Serpin domain-containing protein (srp-2) in Caenorhabditis elegans [O17365]

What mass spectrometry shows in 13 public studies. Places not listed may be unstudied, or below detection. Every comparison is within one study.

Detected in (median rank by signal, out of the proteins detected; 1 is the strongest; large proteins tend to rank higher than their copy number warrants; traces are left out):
whole worm [#810 of 1400 (1 study)]
young adult [#1600 of 5400 (1 study)]
whole organism [#1700 of 4000 (6 studies, 330 to 2300)]
whole body [#2200 of 5100 (3 studies, 1800 to 2900)]
whole animal [#2000 of 4100 (2 studies, 1000 to 3000)]

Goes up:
single whole adult Caenorhabditis elegans worms | adult day 10 vs adult day 1 | 2.2-fold (n=10)
single whole adult Caenorhabditis elegans worms | adult day 5 vs adult day 1 | 2.8-fold (n=11)
whole adult C. elegans worms | day 15 vs day 1 of adulthood, wild type | 2-fold (n=4)
1-day-old adult Caenorhabditis elegans sek-1 mutant worms | cisplatin (300 ug/ml, 6 h) vs untreated, in sek-1 mutants | 1.3-fold (n=4)

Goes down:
whole Caenorhabditis elegans worms | ufd-3 mutant vs wild type | 1.8-fold (n=3)
whole 4-day-old adult Caenorhabditis elegans EG1285 unc-47p::GFP GABAergic reporter worms | 200 µg/mL silica nanoparticles vs water mock control | 5.4-fold (n=6)